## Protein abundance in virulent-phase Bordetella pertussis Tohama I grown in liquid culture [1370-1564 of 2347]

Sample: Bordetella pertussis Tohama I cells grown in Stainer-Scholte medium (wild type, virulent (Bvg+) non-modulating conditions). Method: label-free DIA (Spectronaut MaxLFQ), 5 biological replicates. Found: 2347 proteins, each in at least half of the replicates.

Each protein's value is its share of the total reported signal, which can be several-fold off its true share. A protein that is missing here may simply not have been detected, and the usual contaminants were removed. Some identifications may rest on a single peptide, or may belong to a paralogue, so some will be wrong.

| symbol | accession | description | abundance (ppm) |
| --- | --- | --- | --- |
| cumB | Q7VXP7 | tRNA-specific adenosine deaminase | 110 |
| rimO | Q7VS95 | Ribosomal protein uS12 methylthiotransferase RimO | 110 |
| proB | Q7VZX7 | Glutamate 5-kinase | 110 |
| BP1413 | Q7VYD6 | SPOR domain-containing protein | 110 |
| BP0100 | Q7W0L5 | Probable ATP-binding component of ABC transporter | 110 |
| BP3661 | Q7VT89 | Transport protein | 110 |
| rubA | Q7W047 | Rubredoxin | 110 |
| BP3547 | Q7VTI9 | GntR family regulatory protein | 110 |
| phaE | Q7VXQ2 | PH adaptation potassium efflux protein | 110 |
| BP3396 | Q7VTV7 | Conserved inner membrane protein | 110 |
| BP0173 | Q7W0G2 | Exported protein | 110 |
| BP3508 | Q7VTL7 | Uncharacterized protein | 110 |
| rfbB | Q7W0K5 | dTDP-glucose 4,6-dehydratase | 110 |
| BP3731 | Q7VT26 | Uncharacterized protein | 110 |
| BP0357 | Q7VSP6 | Probable membrane transporter protein | 110 |
| lgt | Q7VUN5 | Phosphatidylglycerol--prolipoprotein diacylglyceryl transferase | 110 |
| BP0723 | Q7VZZ3 | Probable ABC transporter, ATP-binding protein | 110 |
| BP2854 | Q7VV50 | Probable short chain dehydrogenase | 110 |
| BP2141 | Q7VWR0 | Exported protein | 110 |
| BP2280 | Q7VWH3 | Sulfurtransferase | 110 |
| bplA | Q79H45 | Probable oxidoreductase | 110 |
| BP0612 | Q7VS39 | Exported protein | 110 |
| pstA | Q7VZ65 | Phosphate transport system permease protein PstA | 110 |
| BP0220 | Q7W0C5 | Probable transcriptional regulator | 110 |
| BP0638 | Q7VS18 | Uncharacterized protein | 110 |
| idnO | Q7VSG1 | Gluconate 5-dehydrogenase | 110 |
| BP1555 | Q7VY09 | Membrane protein | 110 |
| BP1850 | Q7VXC9 | Exported protein | 110 |
| dapE | Q7VXJ5 | Succinyl-diaminopimelate desuccinylase | 110 |
| BP2590 | Q7VVQ4 | LacI-family transcriptional regulator | 110 |
| BP0929 | Q7VZH8 | Membrane protein | 110 |
| BP3057 | Q7VUM7 | DEAD-box ATP-dependent RNA helicase RhpA | 110 |
| BP2211 | Q7VWK2 | Conserved DNA-binding protein | 110 |
| BP3674 | Q7VT77 | Periplasmic solute-binding protein | 110 |
| BP3097 | Q7VUJ1 | Zinc finger CGNR domain-containing protein | 110 |
| BP1805 | Q7VXG5 | FeS assembly protein IscX | 110 |
| BP2804 | Q7VV81 | Iron-sulfur protein | 110 |
| BP3741 | Q7VT16 | Membrane protein | 110 |
| BP0829 | Q7VZR2 | Transcriptional regulator | 110 |
| BP2394 | Q7VW72 | Glutathione transport system permease protein GsiD | 110 |
| hmp | Q7TTP0 | Flavohemoprotein | 110 |
| glnL | Q7VXX5 | Sensory histidine kinase/phosphatase NtrB | 110 |
| BP1203 | Q7VYV4 | UPF0261 protein BP1203 | 110 |
| rlmN | Q7VWK8 | Dual-specificity RNA methyltransferase RlmN | 110 |
| BP3038 | Q7VUP0 | Membrane protein | 110 |
| BP0036 | Q7W0Q3 | Probable acyltransferase | 110 |
| panB | Q7VV53 | 3-methyl-2-oxobutanoate hydroxymethyltransferase | 110 |
| phaA | Q7VXQ5 | PH adaptation potassium efflux protein | 100 |
| holB | Q7VXD1 | DNA polymerase III, delta' subunit | 100 |
| BP3585 | Q7VTF5 | NADPH-dependent FMN reductase-like domain-containing protein | 100 |
| BP2892 | Q7VV18 | Probable membrane transporter protein | 100 |
| BP0184 | Q7W0F3 | Exported protein | 100 |
| fabD | Q7VW30 | Malonyl CoA-acyl carrier protein transacylase | 100 |
| BP1729 | Q7VXM2 | Pyridine nucleotide-disulfide oxidoreductase | 100 |
| BP3296 | Q7VU37 | Poly(3-hydroxybutyrate) depolymerase | 100 |
| BP0233 | Q7W0B5 | GntR family transcriptional regulator | 100 |
| BP3812 | Q7VSW0 | Outer membrane efflux protein | 100 |
| BP0433 | Q7VSI4 | Probable LysR-family transcriptional regulator | 100 |
| BP1546 | Q7VY17 | Membrane protein | 100 |
| BP3090 | Q7VUJ7 | Cobalamin adenosyltransferase | 100 |
| BP1738 | Q7VXL5 | UPF0337 protein BP1738 | 100 |
| BP0582 | Q7TTD2 | Isochorismatase | 100 |
| BP0060 | Q7W0N9 | Type II toxin-antitoxin system HipA family toxin | 100 |
| BP3573 | Q7VTG7 | Branched-chain amino acid transport permease | 100 |
| BP3241 | Q7VU81 | Chorismate-binding enzyme | 100 |
| BP1749 | Q7VXK7 | AsnC-family transcriptional regulator | 100 |
| folK | Q7W0B1 | 2-amino-4-hydroxy-6-hydroxymethyldihydropteridine pyrophosphokinase | 100 |
| BP3143 | Q7VUF3 | Glycosyltransferase | 100 |
| dnaG | Q7VWM4 | DNA primase | 100 |
| BP3404 | Q7VTU9 | Inner membrane protein | 100 |
| smg | Q7VSG7 | Protein Smg homolog | 100 |
| BP0382 | Q7VSM3 | Hydrolase | 100 |
| bscJ | Q79GQ6 | Lipoprotein | 100 |
| BP2062 | Q7VWX2 | Malonyl-CoA decarboxylase | 100 |
| BP0534 | Q7VSA3 | Probable enoyl-CoA hydratase/isomerase | 100 |
| clpS | Q7VVC1 | ATP-dependent Clp protease adapter protein ClpS | 100 |
| BP0469 | Q7VSF6 | Membrane protein | 100 |
| BP3754 | Q7VT03 | Glutamate synthase [NADPH] small chain | 100 |
| BP0892 | Q7VZL0 | Uncharacterized protein | 100 |
| BP3557 | Q7VTI1 | Membrane protein | 100 |
| BP0119 | Q7W0J7 | Inner membrane component of binding-protein-dependent transport system | 99 |
| exbD | Q79GE4 | Biopolymer transport protein ExbD/TolR | 99 |
| BP2056 | Q7VWX8 | Binding-protein-dependent transport protein | 99 |
| BP0123 | Q7W0J3 | cAMP phosphodiesterase | 98 |
| BP3413 | Q7VTU4 | Monooxygenase | 98 |
| coq7 | Q7VUE5 | 3-demethoxyubiquinol 3-hydroxylase | 98 |
| BP1814 | Q7VXG0 | Probable GntR-family transcriptional regulator | 97 |
| dnaE | Q7VWC8 | DNA polymerase III subunit alpha | 97 |
| BP3857 | Q7VSS1 | Hydrolase | 97 |
| BP1715 | Q7VXN5 | Permease | 96 |
| accC | Q7VZL2 | Biotin carboxylase | 96 |
| acrB | Q7VZD3 | Efflux pump membrane transporter | 96 |
| miaA | Q7U366 | tRNA dimethylallyltransferase | 96 |
| BP1865 | Q7VXB8 | GntR-family transcriptional regulator | 96 |
| BP1899 | Q7VXA5 | Transcriptional regulator | 96 |
| BP0430 | Q7VSI7 | Short-chain fatty acids transporter | 96 |
| BP2720 | Q7VVE9 | TetR-family transcriptional regulator | 96 |
| ubiC | Q7VZD6 | Probable chorismate pyruvate-lyase | 96 |
| BP3117 | Q7VUH8 | Restriction endonuclease | 96 |
| bplL | Q79H51 | Lipopolysaccharide biosynthesis protein | 95 |
| BP1251 | Q7VYQ9 | Toxin | 95 |
| BP2352 | Q7VWA8 | Periplasmic substrate-binding transport protein | 95 |
| pstS | Q7VZ63 | Phosphate-binding protein PstS | 95 |
| BP2802 | Q7VV83 | Exported protein | 94 |
| BP0189 | Q7W0E9 | Uncharacterized protein | 94 |
| BP1211 | Q7VYU6 | Exported protein | 94 |
| ydiU | Q7VZ47 | Protein nucleotidyltransferase YdiU | 94 |
| BP3586 | Q7VTF4 | Mlc titration factor A | 94 |
| BP1222 | Q7VYT5 | Probable short-chain dehydrogenase | 93 |
| BP2977 | Q7VUU6 | N-acetyltransferase domain-containing protein | 93 |
| trmL | Q7VS48 | tRNA (cytidine(34)-2'-O)-methyltransferase | 93 |
| thiL | Q7VTN2 | Thiamine-monophosphate kinase | 93 |
| citE | Q7VXC2 | Citrate lyase beta chain | 93 |
| rsmI | Q7VSL7 | Ribosomal RNA small subunit methyltransferase I | 93 |
| yciB | Q7VTH7 | Inner membrane-spanning protein YciB | 93 |
| BP3813 | Q7VSV9 | AcrB/AcrD/AcrF family protein | 92 |
| livG | Q7VYP1 | High-affinity branched-chain amino acid transport, ATP-binding protein | 92 |
| BP3579 | Q7VTG1 | Ferredoxin | 92 |
| BP2894 | Q7VV17 | LysR-family transcriptional regulator | 92 |
| mog | Q7VZA7 | Molybdopterin adenylyltransferase | 92 |
| BP3824 | Q7VSU8 | Membrane protein | 91 |
| BP3118 | Q7VUH7 | Fido domain-containing protein | 91 |
| BP0878 | Q7VZM0 | Phospholipase A1 | 91 |
| BP3110 | Q7VUI1 | Probable MerR-family transcriptional regulator | 91 |
| BP0334 | Q7W032 | Exported protein | 91 |
| BP2746 | Q7VVD0 | ABC transport protein, inner membrane component | 91 |
| BP1948 | Q7VX60 | Branched-chain amino acid-binding protein | 90 |
| BP2986 | Q7VUT8 | Integral membrane protein | 90 |
| prfA | Q7W023 | Peptide chain release factor 1 | 90 |
| BP2994 | Q7VUT0 | Possible membrane protein | 90 |
| BP1468 | Q7VY86 | DUF3305 domain-containing protein | 90 |
| prpC | Q7VW96 | Citrate synthase | 90 |
| BP2093 | Q7VWU8 | Enoyl-CoA hydratase/isomerase-like protein | 90 |
| clsB | Q7VZZ9 | Cardiolipin synthase B | 89 |
| BP1437 | Q7VYB2 | Probable class-I glutamine amidotransferase | 89 |
| BP2888 | Q7VV22 | Integral membrane protein | 89 |
| fim2 | P05788 | Serotype 2 fimbrial subunit | 89 |
| BP1973 | Q7VX47 | Membrane protein | 89 |
| recJ | Q7VZ34 | Single-stranded-DNA-specific exonuclease RecJ | 89 |
| recG | Q7VXW4 | ATP-dependent DNA helicase RecG | 88 |
| BP0064 | Q7W0N4 | DJ-1/PfpI domain-containing protein | 88 |
| BP2006 | Q7VX20 | DUF1178 family protein | 88 |
| bhuT | Q7VSQ6 | Hemin binding protein | 88 |
| BP1355 | Q7VYI2 | Probable LacI-family transcriptional regulator | 88 |
| BP3498 | Q7VTM5 | Decarboxylase | 88 |
| ugpE | Q7VYN3 | sn-glycerol-3-phosphate transport system permease protein UgpE | 88 |
| BP0303 | Q7W059 | Probable branched-chain amino acid transport system, permease component | 88 |
| msrA | Q7VUN8 | Peptide methionine sulfoxide reductase MsrA | 87 |
| nth | Q7VTG2 | Endonuclease III | 87 |
| BP2937 | Q7VUX8 | Quercetin 2,3-dioxygenase | 87 |
| alr | Q7VWJ0 | Alanine racemase, catabolic | 87 |
| cyaC | P0A3I5 | Protein-lysine palmitoyltransferase CyaC | 87 |
| rnpA | Q7VSD8 | Ribonuclease P protein component | 87 |
| BP0776 | Q7VZV5 | Probable GntR-family transcriptional regulator | 87 |
| BP1745 | Q7VXL0 | Exported protein | 87 |
| BP1541 | Q7VY22 | Cys-tRNA(Pro)/Cys-tRNA(Cys) deacylase | 86 |
| BP3710 | Q7VT46 | TetR-family transcriptional regulator | 86 |
| BP1550 | Q7VY13 | Nucleoid-associated protein BP1550 | 86 |
| metR | Q7VVU2 | HTH-type transcriptional regulator MetR | 86 |
| BP2536 | Q7VVV0 | Uroporphyrinogen-III synthase | 86 |
| BP3736 | Q7VT21 | Cytochrome oxidase assembly protein | 86 |
| BP2655 | Q7VVK2 | IclR-family regulatory protein | 85 |
| folC | Q7VYD7 | Dihydrofolate synthase/folylpolyglutamate synthase | 85 |
| BP2910 | Q7VV03 | Hydrolase | 85 |
| BP1864 | Q7VXB9 | Exported protein | 85 |
| BP2060 | Q7VWX4 | Spermidine synthase | 85 |
| BP1319 | Q7VYK6 | GntR-family transcriptional regulator | 85 |
| hemH | Q7VVX8 | Ferrochelatase | 85 |
| BP1896 | Q7VXA7 | Peptidase C45 hydrolase domain-containing protein | 84 |
| BP2895 | Q7VV16 | Exported protein | 84 |
| relA | Q7VTF3 | GTP pyrophosphokinase | 84 |
| tgt | Q7VZ82 | Queuine tRNA-ribosyltransferase | 83 |
| BP2011 | Q7VX15 | Protein-arginine rhamnosyltransferase | 83 |
| radA | Q7VYT2 | DNA repair protein RadA | 83 |
| BP2663 | Q7VVJ4 | Transcriptional regulatory protein | 83 |
| BP2713 | Q7VVF6 | Hydrolase | 83 |
| BP2669 | Q7VVJ0 | TRAP transporter small permease protein | 83 |
| BP3435 | Q7VTS5 | DUF6817 domain-containing protein | 83 |
| BP1449 | Q7VYA1 | Membrane protein | 83 |
| BP3073 | Q7VUL3 | Acyltransferase | 83 |
| livM | Q7VYP0 | High-affinity branched-chain amino acid transport system, permease protein | 82 |
| BP2399 | Q7VW67 | Transcriptional regulator | 82 |
| BP0682 | Q7W019 | Exported protein | 82 |
| BP0291 | Q7W067 | Probable LysR-family transcriptional regulator | 82 |
| BP2752 | Q7VVC5 | Exported protein | 82 |
| BP0156 | Q7W0H6 | Exported protein | 82 |
| BP1756 | Q7VXK1 | SAM-dependent MTase RsmB/NOP-type domain-containing protein | 82 |
| BP3515 | Q7VTL3 | Histidine-specific methyltransferase SAM-dependent domain-containing protein | 82 |
| BP0783 | Q7VZU9 | Dioxygenase | 82 |
| bapA | Q79GS1 | Autotransporter | 81 |
| BP3588 | Q7VTF2 | Peptidase | 81 |
| garK | Q7VU10 | Glycerate kinase | 81 |
| cyaB | P0DKX5 | Cyclolysin secretion/processing ATP-binding protein CyaB | 81 |
| BP0213 | Q7W0D2 | Acetyltransferase | 81 |
| BP0992 | Q7VZC6 | histidine kinase | 80 |